**Phosphatidylinositol-3,5-bisphosphate 3-phosphatase MTMR2 (Mtmr2), Mus musculus [Q9Z2D1]**

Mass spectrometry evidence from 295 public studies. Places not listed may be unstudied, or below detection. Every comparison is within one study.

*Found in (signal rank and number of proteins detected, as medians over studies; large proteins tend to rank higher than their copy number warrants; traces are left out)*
glomeruli — #1700 of 9700 (1 study)
lung tumor — #1400 of 5500 (1 study)
kidney glomerulus — #1800 of 8800 (1 study)
round spermatids — #1500 of 6100 (2 studies, 230 to 2800)
hippocampal neurons — #1700 of 7300 (2 studies, 1300 to 2100)
thalamus — #1900 of 8800 (1 study)
nucleus pulposus — #1400 of 4300 (1 study)
gonadal white adipocytes — #1900 of 7600 (1 study)
intestinal epithelial cells — #1900 of 7300 (1 study)
liver endothelial cells — #1400 of 4100 (1 study)
frontal cortex — #1700 of 5400 (2 studies, 1600 to 1800)
brain endothelial cells — #1900 of 5500 (3 studies, 1800 to 3000)
spinal cord neural stem cells — #1900 of 5400 (1 study)
late 2-cell embryo — #1900 of 5200 (2 studies, 1800 to 1900)
podocytes — #2000 of 5500 (2 studies, 1900 to 2100)
late 1-cell embryo — #2000 of 5200 (2 studies, 1900 to 2000)
sciatic nerve — #2200 of 6400 (5 studies, 1600 to 2800)
liver sinusoidal endothelial cells — #2200 of 6500 (1 study)
MIN6 cells — #2500 of 8300 (1 study)
nucleus accumbens — #2100 of 5400 (1 study)
forearm bone — #2300 of 6400 (1 study)
bEnd.3 cells — #2100 of 5300 (2 studies, 1900 to 2300)
corpus callosum — #2100 of 5100 (2 studies, 1900 to 2300)
cerebral cortex — #2400 of 6700 (6 studies, 1600 to 3500)
cancer-associated fibroblasts — #2200 of 5500 (1 study)
MII oocytes — #2100 of 5200 (2 studies, 2000 to 2200)
lung fibroblasts — #2600 of 7100 (1 study)
mesangial cells — #1800 of 3500 (1 study)
brain — #2300 of 5700 (34 studies, middle half 1900 to 2600)
cerebellum — #2500 of 6600 (5 studies, 2000 to 4000)
B16 cells — #2300 of 5600 (1 study)
hippocampus — #2200 of 4800 (30 studies, middle half 2000 to 2300)
subcutaneous adipose tissue — #3000 of 8700 (1 study)
femur — #2500 of 6200 (1 study)
cardiac outflow tract — #2500 of 6200 (1 study)
spermatocytes — #2700 of 7000 (1 study)
forebrain — #2800 of 7600 (1 study)
glomerular endothelial cells — #2100 of 4000 (1 study)
dorsal root ganglion — #2900 of 7900 (3 studies, 1300 to 3300)
prefrontal cortex — #2500 of 5600 (4 studies, 1600 to 2900)
pelvis — #2600 of 6100 (1 study)
B16-F10 cells — #2900 of 7400 (1 study)
neuroblastoma tumor — #3100 of 8200 (2 studies, 3000 to 3100)
visceral adipose tissue — #3200 of 8700 (1 study)
hypothalamus — #2800 of 6600 (4 studies, 2200 to 4800)
retina — #2800 of 6700 (4 studies, 2800 to 3200)
full-grown oocytes — #2300 of 4200 (1 study)
lung — #2800 of 6500 (12 studies, middle half 2500 to 3300)
striatum — #2700 of 5700 (7 studies, 1500 to 2900)
spermatogonia — #2800 of 5900 (2 studies, 2600 to 2900)
pancreatic cancer organoids — #2600 of 5100 (1 study)
pluripotent stem cells — #3000 of 7000 (1 study)
dentate gyrus — #2500 of 4700 (1 study)
glomerulus — #2800 of 6100 (3 studies, 2600 to 3300)
cortex — #2700 of 5400 (2 studies, 2200 to 3100)
hepatoma cells — #3400 of 8600 (1 study)
cortical neurons (Mus musculus with West Nile virus) — #2600 of 4800 (1 study)
brainstem — #2100 of 3300 (1 study)
posterior presomitic mesoderm — #3200 of 7400 (1 study)
ovary — #3300 of 7900 (1 study)
primary neurons — #3600 of 9200 (1 study)
ventral tegmental area — #2100 of 3200 (1 study)
embryo head — #3200 of 7400 (1 study)
embryonic fibroblasts — #3000 of 6500 (16 studies, middle half 2800 to 3400)
NIH-3T3 cells — #2800 of 5700 (5 studies, 2500 to 3900)
muscle stem cells — #2900 of 5900 (2 studies, 2700 to 3100)
anterior presomitic mesoderm — #3300 of 7500 (1 study)
lung adenocarcinoma cells — #2800 of 5500 (1 study)
cortical neurons — #2800 of 5500 (7 studies, 1800 to 3800)
somites — #3300 of 7500 (1 study)
small cell lung cancer cells — #2900 of 5700 (1 study)
calvarial osteoblasts — #2700 of 4800 (1 study)
spinal cord — #2200 of 3400 (4 studies, 1800 to 2600)
testis — #3300 of 7200 (5 studies, 2800 to 5700)
kidney — #3100 of 6200 (14 studies, middle half 2400 to 3400)
microglia — #3300 of 7000 (5 studies, 2700 to 4800)
CGR8 cells — #3100 of 6000 (1 study)
γδT17 cells — #3100 of 6100 (1 study)
thoracic aorta — #3600 of 7900 (1 study)
embryonic cerebral cortex — #3200 of 6200 (2 studies, 2200 to 4200)
submandibular gland — #2400 of 3600 (1 study)
brown adipose tissue — #3300 of 6600 (2 studies, 3100 to 3500)
activated B cells — #3600 of 7800 (2 studies, 2900 to 4300)
midbrain — #2900 of 5100 (1 study)
pancreatic epithelial cells — #3000 of 5400 (1 study)
thymus — #3700 of 7900 (2 studies, 3500 to 3900)
neocortex — #3000 of 5100 (1 study)
hippocampal CA pyramidal cell layer — #2600 of 3800 (1 study)
pancreatic islets — #3900 of 8400 (3 studies, 3500 to 4000)
dentate gyrus granule cell layer — #2600 of 3700 (1 study)
mIMCD3 cells — #3200 of 5400 (1 study)
Th17 cells — #3400 of 6000 (1 study)
sublingual gland — #2700 of 3900 (1 study)
intestine — #3800 of 7800 (2 studies, 2500 to 5200)
calvaria — #3000 of 4600 (1 study)
cytotoxic T cells — #3600 of 6800 (2 studies, 3500 to 3700)
embryonic stem cells — #3500 of 6400 (9 studies, middle half 3300 to 3700)
fibroblasts — #3500 of 6400 (2 studies, 3200 to 3800)
mast cells — #3600 of 6600 (1 study)
pancreas — #3900 of 7900 (1 study)
adipose tissue — #3600 of 6500 (1 study)
pericytes — #3200 of 5000 (1 study)
Neuro-2a cells — #3800 of 7200 (2 studies, 3100 to 4500)
primary myoblasts — #3500 of 6000 (1 study)
tenocytes — #3700 of 6200 (1 study)
spinal cord stem cell cultures — #3300 of 4900 (1 study)
Hepa 1-6 cells — #4100 of 7800 (1 study)
spleen — #4200 of 8100 (5 studies, 3800 to 5100)
MH22a cells — #3700 of 6300 (1 study)
small intestine — #3900 of 6900 (1 study)
cardiomyocytes — #3500 of 5500 (1 study)
Th2 cells — #4000 of 7100 (1 study)
IMG microglial cells — #4200 of 7700 (2 studies, 4100 to 4400)
CD8+ T cells — #4100 of 7100 (7 studies, 1800 to 4800)
bone marrow-derived macrophages — #4300 of 7800 (3 studies, 4000 to 5000)
stomach — #4200 of 7700 (3 studies, 3800 to 4500)
colon — #4600 of 8800 (3 studies, 3300 to 5100)
head — #3700 of 5800 (1 study)
gonadal adipose tissue — #3900 of 6400 (1 study)
epididymal white adipose tissue — #3800 of 5900 (2 studies, 2900 to 4600)
embryo — #3700 of 5400 (2 studies, 3300 to 4000)
pancreatic cancer cells — #4200 of 7100 (1 study)
T cells — #4300 of 7400 (1 study)
C2C12 cells — #4300 of 7200 (1 study)
subcutaneous white adipose tissue — #4300 of 7100 (2 studies, 3900 to 4700)
NSC-34 cells — #4100 of 6300 (1 study)
colon epithelial cells — #4200 of 6200 (2 studies, 3100 to 5300)
liver — #4600 of 7300 (15 studies, middle half 3700 to 4900)
cultured microglia — #4500 of 7000 (1 study)
lymph node T cells — #4500 of 7000 (1 study)
bone marrow — #4700 of 7600 (2 studies, 4300 to 5100)
blood progenitor cells — #5000 of 8300 (1 study)
kidney tubules — #4500 of 6600 (1 study)
large intestine — #4800 of 7300 (1 study)
spinal cord macrophages — #5200 of 8400 (1 study)
CD4+ T cells — #4900 of 7100 (1 study)
BV-2 cells — #5700 of 8100 (1 study)

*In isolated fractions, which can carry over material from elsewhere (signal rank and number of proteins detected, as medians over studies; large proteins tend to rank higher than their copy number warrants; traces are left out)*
brain and spinal cord, myelin — #860 of 4400 (1 study)
cerebral cortex, synaptoneurosomes — #1700 of 8600 (1 study)
hippocampus, cytosol — #2100 of 7800 (1 study)

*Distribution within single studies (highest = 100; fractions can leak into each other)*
brain 100, kidney 67, liver 43
late 1-cell embryo 100, late 2-cell embryo 93, 4-cell embryo 88, MII oocytes 74, down to blastocyst 41
brain 100, kidney 67, liver 40
brain 100, lung 68, spleen 47, subcutaneous white adipose tissue 46, down to large intestine 34
dorsal spinal cord 100, sciatic nerve 76, dorsal root ganglion 63, paw skin 18
fractions of 4T1 cells: small extracellular vesicles 100, large extracellular vesicles 89, blebbisomes 63, 2800 g pellet 48, down to motile vesicles 43

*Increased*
120 h vs 0 h — mouse embryonic stem cell-derived gastruloids — 1.6x (n=3)
Pam3CSK4 priming then transfected Kdo2-lipid A vs untreated — immortalized bone-marrow-derived macrophages from mice — quantified only in Primed + Kdo2 (n=3)
32 °C vs 37 °C, both in 350 mOsm/l medium — quiescent primary lung fibroblasts from mice, grown to confluence in culture — 1.4x (n=2)

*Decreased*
trametinib plus nintedanib (3 days) vs untreated — secreted proteins in concentrated culture supernatant of mouse 9091 pancreatic cancer cells — quantified only in 9091 control (n=3)
trametinib plus nintedanib (7 days) vs untreated — secreted proteins in concentrated culture supernatant of mouse 9091 pancreatic cancer cells — quantified only in 9091 control (n=3)
anti-CD40 + IL-4 (40 h) vs naive — B cells purified from lymph nodes of adult C57BL/6 mice — 1.9x (n=3)
anti-IgM + anti-CD40 + IL-4 (40 h) vs naive — B cells purified from lymph nodes of adult C57BL/6 mice — 1.5x (n=3)
anti-IgM + IL-4 (40 h) vs naive — B cells purified from lymph nodes of adult C57BL/6 mice — 1.7x (n=3)
wild-type C. rodentium-attached cells (6 dpi) vs uninfected — EpCAM+ colonic epithelial cells sorted from distal colon of C57BL/6 mice — 1.4x (n=3)
CRM12 C. rodentium-attached cells (6 dpi) vs uninfected — EpCAM+ colonic epithelial cells sorted from distal colon of C57BL/6 mice — 1.4x (n=3)
Slc33a1 knockout with empty vector vs Slc33a1 cDNA add-back — Slc33a1 knockout KPK mouse lung cancer cells — 1.4x (n=3)
cycloheximide vs control — mouse NIH/3T3 fibroblasts — 1.6x (n=4)

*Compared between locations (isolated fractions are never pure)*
MoVes vs small EVs — extracellular vesicles from mouse 4T1 breast cancer cells — 2.1x lower (n=3)
MoVes vs large EVs — extracellular vesicles from mouse 4T1 breast cancer cells — 2.4x lower (n=3)
dorsal spinal cord vs dorsal root ganglia — Mus musculus — 1.6x higher (n=6)
kidney vs brain — Mus musculus — 1.5x lower (n=2)
liver vs brain — Mus musculus — 2.3x lower (n=2)
liver vs brain — Mus musculus — 2.5x lower (n=2)
lung vs liver, ZT7 — Mus musculus nuclear extract — 2.4x higher (n=3)
nucleus vs whole cell input — mouse neural stem cells — 1.5x lower (n=4)
nucleus vs cytosol — mouse neural stem cells — 2x lower (n=4)

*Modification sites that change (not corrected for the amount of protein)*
S21 phosphorylation (Q9Z2D1): Ybx1 shRNA knockdown vs non-targeting shRNA — mouse Ba/F3 pro-B cells expressing JAK2 V617F — 2.2x lower (n=4)
S21 phosphorylation (Q9Z2D1): HBSS starvation (1 h) vs fed DMEM, in ULK1-re-expressing cells — ULK1/ULK2 double knockout mouse embryonic fibroblasts — 1.6x higher (n=5)
S24 phosphorylation (Q9Z2D1): HBSS starvation (1 h) vs fed DMEM, in ULK1-re-expressing cells — ULK1/ULK2 double knockout mouse embryonic fibroblasts — 1.7x higher (n=5)
S58 phosphorylation (Q9Z2D1): dexamethasone vs untreated, both insulin-stimulated — mouse 3T3-L1 adipocytes differentiated in culture — 1.7x lower (n=4)
S58 phosphorylation (Q9Z2D1): TNF vs untreated, both insulin-stimulated — mouse 3T3-L1 adipocytes differentiated in culture — 1.7x lower (n=4)
S58 phosphorylation (Q9Z2D1): dexamethasone vs untreated, both unstimulated — mouse 3T3-L1 adipocytes differentiated in culture — 2.4x lower (n=4)
S58 phosphorylation (Q9Z2D1): TNF vs untreated, both unstimulated — mouse 3T3-L1 adipocytes differentiated in culture — 2.3x lower (n=4)
S58 phosphorylation (Q9Z2D1): 32 °C vs 37 °C, both in 350 mOsm/l medium — quiescent primary lung fibroblasts from mice, grown to confluence in culture — 1.3x higher (n=2)
S6 phosphorylation (Q9Z2D1): chronic insulin vs untreated, both insulin-stimulated — mouse 3T3-L1 adipocytes differentiated in culture — 1.6x lower (n=4)
S6 phosphorylation (Q9Z2D1): antimycin A vs untreated, both insulin-stimulated — mouse 3T3-L1 adipocytes differentiated in culture — 1.6x higher (n=4)
S6 phosphorylation (Q9Z2D1): ruxolitinib and EPO vs EPO alone, wild-type JAK2 — mouse Ba/F3 pro-B cells expressing JAK2 — 3x higher (n=4)
S6 phosphorylation (Q9Z2D1): human ULK1 re-expression vs vector control, both starved in HBSS — ULK1/ULK2 double knockout mouse embryonic fibroblasts — 1.8x lower (n=5)
S6 phosphorylation (Q9Z2D1): day 3 vs day 1 after plating, Erk1 R84H — mouse NIH3T3 cell clones stably expressing human Erk1 — 2.6x higher (n=3)
S9 phosphorylation (Q9Z2D1): chronic insulin vs untreated, both insulin-stimulated — mouse 3T3-L1 adipocytes differentiated in culture — 1.7x lower (n=4)
S9 phosphorylation (Q9Z2D1): antimycin A vs untreated, both insulin-stimulated — mouse 3T3-L1 adipocytes differentiated in culture — 1.5x higher (n=4)
S9 phosphorylation (Q9Z2D1): EPO vs untreated, wild-type JAK2 — mouse Ba/F3 pro-B cells expressing JAK2 — 5.7x lower (n=4)
S9 phosphorylation (Q9Z2D1): ruxolitinib and EPO vs EPO alone, wild-type JAK2 — mouse Ba/F3 pro-B cells expressing JAK2 — 9.5x higher (n=4)